**DHRS1 (Dehydrogenase/reductase SDR family member 1) in Homo sapiens (entries 1 to 208 of 626)**

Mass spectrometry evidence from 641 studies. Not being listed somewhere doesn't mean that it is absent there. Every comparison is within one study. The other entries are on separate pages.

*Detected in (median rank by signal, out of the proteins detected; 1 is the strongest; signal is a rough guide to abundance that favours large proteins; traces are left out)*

• jejunal enterocytes	#260 of 6200 (1 study)
• skin organoid epidermis	#460 of 7100 (1 study)
• hepatocytes	#330 of 3500 (7 studies, 270 to 590)
• head and neck squamous cell carcinoma tumor	#550 of 9200 (1 study)
• primary hepatocytes	#450 of 4900 (3 studies, 410 to 590)
• anterior lens capsule	#530 of 5500 (1 study)
• jejunal mucosa	#600 of 6400 (1 study)
• liver	#580 of 4700 (20 studies, middle half 430 to 670)
• colon goblet cells	#860 of 6800 (1 study)
• hepatocyte spheroids	#620 of 3200 (3 studies, 400 to 670)
• organotypic epidermis	#1000 of 6700 (1 study)
• jejunal enteroids	#1100 of 6700 (1 study)
• liver spheroids	#850 of 3700 (2 studies, 590 to 1100)
• N/TERT-1 keratinocytes	#1200 of 6900 (1 study)
• iris	#780 of 2800 (1 study)
• pheochromocytoma cells	#900 of 3600 (1 study)
• epidermal keratinocytes	#890 of 3400 (2 studies, 770 to 1000)
• soleus muscle	#1200 of 5800 (1 study)
• limbal epithelial stem cells	#990 of 4100 (1 study)
• epidermis	#710 of 2100 (4 studies, 350 to 1700)
• bile duct	#1100 of 4600 (1 study)
• adipose tissue mast cells	#880 of 3000 (1 study)
• placenta barrier model	#1400 of 7000 (1 study)
• transplanted colon organoids	#1100 of 4700 (1 study)
• skin mast cells	#900 of 2900 (1 study)
• saliva (microbial community with Homo sapiens)	#580 of 1100 (1 study)
• skin tumor	#1400 of 6500 (1 study)
• esophagus	#900 of 2800 (6 studies, 570 to 1500)
• BJ fibroblasts	#870 of 2500 (1 study)
• sputum	#780 of 1900 (2 studies, 720 to 840)
• SCC13 cells	#1200 of 4400 (1 study)
• bronchial epithelial cells	#1300 of 4600 (2 studies, 1000 to 1500)
• KM12SM cells	#1500 of 6700 (1 study)
• left ventricle myocardium	#1000 of 2800 (1 study)
• colon organoids	#1700 of 7500 (1 study)
• nasal mucosa	#1300 of 4000 (1 study)
• craniopharyngioma	#1200 of 3600 (1 study)
• NCI-H292 cells	#1600 of 6000 (1 study)
• proximal tubular epithelial cells	#1600 of 6400 (1 study)
• differentiated neurons	#1200 of 3200 (1 study)
• kidney tubulointerstitium	#1700 of 6800 (1 study)
• epidermis of skin equivalent	#1300 of 3700 (1 study)
• thoracic aorta	#1700 of 6800 (1 study)
• adipocytes	#1300 of 3700 (2 studies, 760 to 1900)
• skin	#1300 of 3600 (8 studies, middle half 1100 to 1600)
• synovial membrane	#1900 of 7000 (1 study)
• gingiva	#850 of 1400 (1 study)
• cervical squamous cell carcinoma cells	#1800 of 6300 (1 study)
• gingival epithelial cells	#780 of 1100 (1 study)
• ileum	#1400 of 3500 (1 study)
• HBLAK cells	#1200 of 2400 (1 study)
• saliva	#820 of 1200 (1 study)
• hepatic progenitor cells	#1400 of 3400 (1 study)
• KM12C cells	#2000 of 6800 (1 study)
• bronchial epithelial cells (Homo sapiens with Severe acute respiratory syndrome-related coronavirus)	#1800 of 5400 (1 study)
• pancreas	#1800 of 5400 (4 studies, 910 to 2200)
• iPSC-derived astrocytes	#2000 of 6800 (4 studies, 1500 to 4100)
• SK-BR-3 cells	#1800 of 5600 (1 study)
• THP-1 macrophages (Homo sapiens with Vaccinia virus)	#2100 of 7200 (1 study)
• amnion	#1200 of 2100 (1 study)
• hepatocyte-like cells	#1500 of 3300 (1 study)
• microglia	#2200 of 7200 (1 study)
• skin-derived mast cells	#1700 of 4100 (1 study)
• HepG2 cells	#2000 of 6200 (19 studies, middle half 1500 to 2400)
• kidney endothelial cells	#2400 of 8500 (1 study)
• NCI-H2030 cells	#1900 of 5600 (2 studies, 570 to 3300)
• MDA-MB-468 cells	#2000 of 6200 (4 studies, 2000 to 2300)
• enteroids	#2100 of 6300 (1 study)
• intestinal organoid monolayers (Homo sapiens with microbial community)	#2100 of 6300 (1 study)
• MCF7-TR cells	#1500 of 3100 (1 study)
• bronchial epithelial cells (Homo sapiens with Severe acute respiratory syndrome coronavirus 2)	#1900 of 5400 (1 study)
• granulosa cells	#1800 of 4600 (3 studies, 1700 to 2000)
• astrocytes (Homo sapiens with Human immunodeficiency virus 1 with Severe acute respiratory syndrome coronavirus 2)	#2000 of 5600 (1 study)
• umbilical vein endothelial cells	#2200 of 6500 (1 study)
• breast tumor	#1800 of 4600 (5 studies, 940 to 3200)
• amniotic fluid cells	#1400 of 2700 (1 study)
• astrocytes	#1700 of 4000 (2 studies, 1500 to 1900)
• lung adenocarcinoma cells	#2300 of 7100 (2 studies, 1600 to 3000)
• stratum corneum	#1600 of 3500 (1 study)
• breast	#2200 of 6600 (2 studies, 2100 to 2400)
• subcutaneous adipose tissue	#1700 of 3900 (3 studies, 1400 to 2100)
• colorectal tumor	#2800 of 10000 (1 study)
• PEO1 cells	#2200 of 6300 (1 study)
• podocytes	#1500 of 2900 (1 study)
• mammary xenograft tumor (Homo sapiens with Mus musculus)	#2500 of 8100 (1 study)
• kidney	#1700 of 3900 (5 studies, 1200 to 2400)
• OV81.2 cells	#2400 of 7200 (1 study)
• keratinocytes	#1800 of 3900 (4 studies, 1200 to 2000)
• adrenal gland	#2200 of 6300 (3 studies, 1300 to 4500)
• liver endothelial cells	#2600 of 8400 (1 study)
• endometrium	#1800 of 4000 (1 study)
• mobilized peripheral blood CD34+ cells	#2600 of 8300 (1 study)
• Merkel cell carcinoma xenograft tumor (Homo sapiens with Mus musculus)	#3000 of 11000 (1 study)
• valve interstitial cells	#2500 of 7600 (1 study)
• iPSC-derived macrophages	#2100 of 5300 (3 studies, 1200 to 2200)
• intestinal epithelial cell monolayers	#2100 of 5500 (1 study)
• skeletal muscle myotubes	#1600 of 3300 (1 study)
• CuFi-5 cells	#1700 of 3700 (1 study)
• carotid atherosclerotic plaque	#1900 of 4400 (1 study)
• RERF-LC-KJ cells	#1700 of 3300 (1 study)
• neutrophils	#1600 of 3000 (3 studies, 1200 to 2100)
• lung endothelial cells	#2700 of 8500 (1 study)
• astrocytes (Homo sapiens with Severe acute respiratory syndrome coronavirus 2)	#2200 of 5600 (1 study)
• SW1463 cells	#2700 of 8600 (1 study)
• blood neutrophils	#1800 of 3900 (4 studies, 1400 to 2500)
• ovarian tumor	#2500 of 7300 (3 studies, 2000 to 2600)
• visceral adipose tissue	#1500 of 2500 (1 study)
• pancreatic stroma	#2100 of 5300 (1 study)
• cardiac endothelial cells	#2700 of 8400 (1 study)
• kidney tubules	#2100 of 5000 (1 study)
• blood outgrowth endothelial cells	#2700 of 8300 (1 study)
• B cells	#1300 of 2000 (1 study)
• LNCaP cells	#2300 of 6000 (7 studies, 950 to 3100)
• HBEC3-KT cells	#2000 of 4600 (1 study)
• melanoma	#2600 of 7300 (3 studies, 2100 to 4700)
• exocrine pancreas parenchyma	#2300 of 5900 (1 study)
• myospheres	#1500 of 2500 (1 study)
• HaCaT cells	#2300 of 5800 (5 studies, 610 to 3400)
• ReN-derived astrocytes	#1500 of 2300 (1 study)
• colon mucosa	#2000 of 4200 (3 studies, 1800 to 2000)
• liver metastasis	#2600 of 7000 (1 study)
• OVCAR-3 cells	#2800 of 8700 (2 studies, 2400 to 3300)
• T24 cells	#2700 of 7700 (2 studies, 2500 to 2900)
• dermal fibroblasts	#2400 of 5800 (6 studies, 2000 to 4500)
• HCC1937 cells	#2000 of 4100 (1 study)
• pancreatic islets	#2400 of 5800 (2 studies, 2100 to 2600)
• UPMM2 cells	#1700 of 3000 (1 study)
• adrenal medulla	#1600 of 2400 (1 study)
• LX-2 cells	#2700 of 7300 (2 studies, 2100 to 3300)
• kidney organoids	#2100 of 4200 (1 study)
• A1847 cells	#2100 of 4400 (1 study)
• colorectal adenoma	#2300 of 5200 (2 studies, 2200 to 2400)
• hepatic stellate cells	#2600 of 6400 (1 study)
• glioblastoma primary cells	#1800 of 3200 (1 study)
• bone marrow plasma cells	#2300 of 4900 (2 studies, 2200 to 2300)
• AGS cells	#2300 of 5300 (3 studies, 2200 to 3700)
• sperm	#2300 of 5000 (4 studies, 2200 to 3100)
• fibroblasts	#2800 of 7600 (1 study)
• KURAMOCHI cells	#2300 of 5100 (1 study)
• esophageal epithelium	#1600 of 2500 (1 study)
• NCI-H660 cells	#3200 of 9500 (1 study)
• iPSC-derived podocytes	#1900 of 3400 (1 study)
• trophoblast stem cells	#2400 of 5200 (2 studies, 1800 to 2900)
• monocytes	#1600 of 2300 (1 study)
• ARPE-19 cells	#2700 of 6600 (2 studies, 2400 to 3000)
• iPSC-derived endothelial cells	#2700 of 6700 (1 study)
• endothelial colony forming cells	#3000 of 8300 (1 study)
• MCF10A cells	#2700 of 6800 (6 studies, 2200 to 4800)
• induced hepatocytes	#2500 of 5900 (1 study)
• lung	#2400 of 5300 (6 studies, 1200 to 3600)
• LM3 cells	#2400 of 5300 (1 study)
• peripheral blood AML blasts	#2500 of 5500 (1 study)
• naive B cells	#1900 of 3300 (2 studies, 1300 to 2600)
• thyroid gland	#2100 of 4100 (2 studies, 2000 to 2300)
• PSN1 cells	#3200 of 8900 (1 study)
• mesenchymal stem cells	#2900 of 7200 (2 studies, 2300 to 3400)
• iPSC-derived cardiomyocytes	#2700 of 6400 (4 studies, 2100 to 4700)
• brain endothelial cells	#3100 of 8500 (1 study)
• HUVEC-CS cells	#2600 of 5900 (1 study)
• mesangial cells	#2800 of 6800 (1 study)
• articular chondrocytes	#2900 of 7200 (1 study)
• paraganglioma	#2000 of 3500 (1 study)
• gingival fibroblasts (Homo sapiens with Human alphaherpesvirus 1)	#2500 of 5200 (1 study)
• OVCAR-8 cells	#2700 of 6000 (3 studies, 1300 to 3300)
• kidney cortex	#2400 of 4600 (2 studies, 2100 to 2600)
• macrophages	#2200 of 3900 (1 study)
• bone marrow stromal stem cells	#2100 of 3700 (1 study)
• AML blasts	#2700 of 5800 (2 studies, 2600 to 2700)
• temporal artery	#2300 of 4200 (1 study)
• HUVEC	#3200 of 8500 (3 studies, 3000 to 3700)
• SU-DIPGXIII cells	#1800 of 2600 (1 study)
• aortic endothelial cells	#3300 of 8600 (1 study)
• low-grade serous ovarian carcinoma cell lines	#2600 of 5500 (1 study)
• monocyte-derived macrophages	#2700 of 5700 (6 studies, 1200 to 3700)
• honeycomb cyst airway	#2100 of 3500 (1 study)
• rectal cancer	#2200 of 4000 (1 study)
• neuroepithelial stem cells	#2000 of 3200 (1 study)
• cardiac organoids	#2500 of 5000 (2 studies, 2300 to 2700)
• RPMI-8226 cells	#2800 of 6200 (2 studies, 2200 to 3400)
• iPSC-derived midbrain dopaminergic neurons	#2900 of 6800 (2 studies, 2900 to 3000)
• OCI-Ly1 cells	#3200 of 7900 (1 study)
• tonsil	#2500 of 5000 (1 study)
• tear fluid	#2000 of 3200 (2 studies, 2000 to 2100)
• leukemic stem/progenitor cells	#3200 of 7800 (1 study)
• gastric cancer cell lines	#3100 of 7500 (1 study)
• exocrine pancreas	#2700 of 5800 (2 studies, 2500 to 2900)
• HepAD38 cells	#2400 of 4400 (1 study)
• Hs 578T cells	#2700 of 5800 (1 study)
• lung tumor	#2900 of 6600 (3 studies, 2200 to 3000)
• HPAF-II cells	#2500 of 4900 (1 study)
• pericytes	#2900 of 6500 (1 study)
• cardiac microtissues	#1900 of 2800 (1 study)
• SK-N-SH cells (Homo sapiens with Severe acute respiratory syndrome coronavirus 2)	#2500 of 4600 (1 study)
• pancreatic tumor epithelium	#2100 of 3200 (1 study)
• peripheral blood mononuclear cells	#2700 of 5500 (4 studies, 1500 to 4400)
• SK-MEL-147 cells	#3300 of 8000 (1 study)
• pancreatic duct-like organoids	#2600 of 5000 (2 studies, 2000 to 3300)
• tumor	#2900 of 6200 (1 study)
• A549 cells (Homo sapiens with Influenza A virus)	#3400 of 8600 (3 studies, 3100 to 4400)
• patient-derived tumoroids	#3000 of 6600 (1 study)
• urinary bladder	#2500 of 4600 (1 study)
• telencephalic organoids	#2900 of 5900 (1 study)
• CD4+ CAR-T cells	#2700 of 5100 (1 study)
• K029A cells	#3100 of 6600 (1 study)
• SK-MEL-28 cells	#3900 of 11000 (1 study)
• double-positive cells	#2900 of 5800 (1 study)
• BT-20 cells	#3000 of 6000 (2 studies, 2700 to 3200)
• AML cells	#3000 of 6000 (1 study)